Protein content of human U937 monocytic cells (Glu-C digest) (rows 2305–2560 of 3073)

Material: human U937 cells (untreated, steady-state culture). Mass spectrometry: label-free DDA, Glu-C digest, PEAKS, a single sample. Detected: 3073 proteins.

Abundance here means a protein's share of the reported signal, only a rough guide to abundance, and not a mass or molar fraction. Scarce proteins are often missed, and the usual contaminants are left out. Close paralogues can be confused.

symbol,accession,abundance (ppm)
CEP192,Q8TEP8,15
DMXL1,Q9Y485,15
PRMT7,Q9NVM4,15
NDUFAF6,Q330K2,15
CHTOP,Q9Y3Y2,15
SPTLC1,O15269,15
RIPK1,Q13546,15
NUP88,Q99567,15
VPS16,Q9H269,15
DDX55,Q8NHQ9,15
MRPS18B,Q9Y676,15
MRPL19,P49406,15
PPP1R7,Q15435,15
CIAO2A,Q9H5X1,15
MRPL30,Q8TCC3,15
SPPL2B,Q8TCT7,15
CUTA,O60888,15
GSK3A,P49840,15
ASF1B,Q9NVP2,15
LUC7L,Q9NQ29,15
SLC30A9,Q6PML9,15
SEC24D,O94855,15
RSRC1,Q96IZ7,15
TTC27,Q6P3X3,14
SLC44A1,Q8WWI5,14
AZU1,P20160,14
MAVS,Q7Z434,14
GALNT2,Q10471,14
LIG3,P49916,14
NCOR1,O75376,14
FAM83H,Q6ZRV2,14
KIAA0319L,Q8IZA0,14
URI1,O94763,14
CCDC82,Q8N4S0,14
COPS7B,Q9H9Q2,14
ANKRD13A,Q8IZ07,14
TDP2,O95551,14
MTIF3,Q9H2K0,14
PTMS,P20962,14
RSBN1,Q5VWQ0,14
NELFA,Q9H3P2,14
GGT1,P19440,14
CHCHD5,Q9BSY4,14
TENT2,Q6PIY7,14
ABCD3,P28288,14
CCDC134,Q9H6E4,14
GATD1,Q8NB37,14
CHM,P24386,14
SMG7,Q92540,14
COPS7A,Q9UBW8,14
VAT1,Q99536,14
EMC3,Q9P0I2,14
USP24,Q9UPU5,14
NAE1,Q13564,14
LCOR,Q96JN0,14
NAA35,Q5VZE5,14
BTAF1,O14981,14
KANK2,Q63ZY3,14
PPP1R9B,Q96SB3,14
ARHGEF6,Q15052,14
MRPS10,P82664,14
ARL8B,Q9NVJ2,14
CAPN2,P17655,14
ZDHHC5,Q9C0B5,14
IPO11,Q9UI26,14
REL,Q04864,14
PTTG1IP,P53801,14
CYBB,P04839,14
FCF1,Q9Y324,14
TRIAP1,O43715,14
KMT2A,Q03164,14
FAM120C,Q9NX05,14
ARAP1,Q96P48,14
RELCH,Q9P260,14
PSMD4,P55036,14
CLK3,P49761,14
MKRN2,Q9H000,14
ZBTB7B,O15156,14
POGZ,Q7Z3K3,14
UTP18,Q9Y5J1,13
TBC1D14,Q9P2M4,13
RAD54B,Q9Y620,13
BLVRA,P53004,13
RBM15B,Q8NDT2,13
UTP25,Q68CQ4,13
TFB1M,Q8WVM0,13
CCDC91,Q7Z6B0,13
PTCD2,Q8WV60,13
ATAD1,Q8NBU5,13
TRUB1,Q8WWH5,13
MYH10,P35580,13
USP11,P51784,13
LMO7,Q8WWI1,13
FAM118B,Q9BPY3,13
NELFE,P18615,13
CAB39,Q9Y376,13
TMEM65,Q6PI78,13
TIMM13,Q9Y5L4,13
MRRF,Q96E11,13
TRMT61A,Q96FX7,13
BCAT2,O15382,13
STRN,O43815,13
STRN3,Q13033,13
PLXNA1,Q9UIW2,13
CAAP1,Q9H8G2,13
SEC23B,Q15437,13
TFPT,P0C1Z6,13
PPM1A,P35813,13
NF1,P21359,13
BACH1,O14867,13
SYF2,O95926,13
UTP15,Q8TED0,13
FARP2,O94887,13
SDF2L1,Q9HCN8,13
HNRNPD,Q14103,13
PABPC1L,Q4VXU2,13
CAMKK2,Q96RR4,13
BAG5,Q9UL15,13
PTPN12,Q05209,13
ZGPAT,Q8N5A5,13
DUSP3,P51452,13
CENPL,Q8N0S6,13
ZCCHC3,Q9NUD5,13
WDR81,Q562E7,13
ATP6V0A2,Q9Y487,13
MMAB,Q96EY8,13
ELOA,Q14241,12
SEH1L,Q96EE3,12
NIF3L1,Q9GZT8,12
KPTN,Q9Y664,12
MEMO1,Q9Y316,12
NSMCE2,Q96MF7,12
WDR3,Q9UNX4,12
MED22,Q15528,12
MTA1,Q13330,12
PACC1,Q9H813,12
SIRT1,Q96EB6,12
ELK1,P19419,12
TGFB1,P01137,12
BRK1,Q8WUW1,12
ACSL5,Q9ULC5,12
UBE2E2,Q96LR5,12
GON7,Q9BXV9,12
CIC,Q96RK0,12
AMPD2,Q01433,12
TOR1A,O14656,12
CCPG1,Q9ULG6,12
PTGS1,P23219,12
RNASEL,Q05823,12
ARL6IP4,Q66PJ3,12
PCLAF,Q15004,12
ZMYM4,Q5VZL5,12
UNC119B,A6NIH7,12
MRPS6,P82932,12
PTER,Q96BW5,12
APOOL,Q6UXV4,12
PTRH2,Q9Y3E5,12
GINS2,Q9Y248,12
UBE2O,Q9C0C9,12
NCOR2,Q9Y618,12
CST3,P01034,12
BRPF1,P55201,12
TMA16,Q96EY4,12
CDK12,Q9NYV4,12
SIRT6,Q8N6T7,12
GNPTG,Q9UJJ9,12
ATAD3B,Q5T9A4,12
BNIP2,Q12982,12
CDK7,P50613,12
RAB23,Q9ULC3,12
RAMAC,Q9BTL3,12
CHP1,Q99653,12
HAGH,Q16775,12
CCDC25,Q86WR0,12
CAMK1,Q14012,11
GATB,O75879,11
LRIF1,Q5T3J3,11
HELLS,Q9NRZ9,11
ANKHD1,Q8IWZ3,11
RPF1,Q9H9Y2,11
ZNF143,P52747,11
TREX1,Q9NSU2,11
KHNYN,O15037,11
POGLUT3,Q7Z4H8,11
OSBPL3,Q9H4L5,11
TASOR2,Q5VWN6,11
AKAP8L,Q9ULX6,11
CPNE3,O75131,11
MRPL20,Q9BYC9,11
FAF1,Q9UNN5,11
NOSIP,Q9Y314,11
SCAMP4,Q969E2,11
MYB,P10242,11
TSC22D4,Q9Y3Q8,11
ARID4A,P29374,11
CRTC3,Q6UUV7,11
RFLNB,Q8N5W9,11
FOXP1,Q9H334,11
SMYD2,Q9NRG4,11
GALK2,Q01415,11
PDHX,O00330,11
ATP2B4,P23634,11
SLC7A6OS,Q96CW6,11
ARCN1,P48444,11
AAR2,Q9Y312,11
TRMT1,Q9NXH9,11
CERT1,Q9Y5P4,11
ARF5,P84085,11
ANO6,Q4KMQ2,11
LILRA2,Q8N149,11
CBLL1,Q75N03,11
PAIP2,Q9BPZ3,11
ITPK1,Q13572,11
ZNF316,A6NFI3,11
SRSF11,Q05519,11
HGH1,Q9BTY7,11
PLCB1,Q9NQ66,11
SPAG7,O75391,11
PIGK,Q92643,11
CPVL,Q9H3G5,11
C8orf82,Q6P1X6,11
SNX27,Q96L92,11
DDX47,Q9H0S4,11
EPS15L1,Q9UBC2,11
RECK,O95980,11
AFG2A,Q8NB90,11
PSMB10,P40306,11
COX15,Q7KZN9,11
DHX16,O60231,11
USP22,Q9UPT9,11
SMYD5,Q6GMV2,11
STIM2,Q9P246,11
DOCK10,Q96BY6,11
EXOSC2,Q13868,11
OTULIN,Q96BN8,11
RBMXL2,O75526,11
PMFBP1,Q8TBY8,11
LCA5,Q86VQ0,11
COX7A2,P14406,11
MRPL47,Q9HD33,11
ELL,P55199,10
NKTR,P30414,10
LAMC1,P11047,10
ZCCHC9,Q8N567,10
LCLAT1,Q6UWP7,10
DDX31,Q9H8H2,10
PURA,Q00577,10
HSCB,Q8IWL3,10
NKAP,Q8N5F7,10
GNPDA1,P46926,10
CIP2A,Q8TCG1,10
CUSTOS,Q96C57,10
TRAPPC9,Q96Q05,10
NUP160,Q12769,10
EXOC5,O00471,10
MSRA,Q9UJ68,10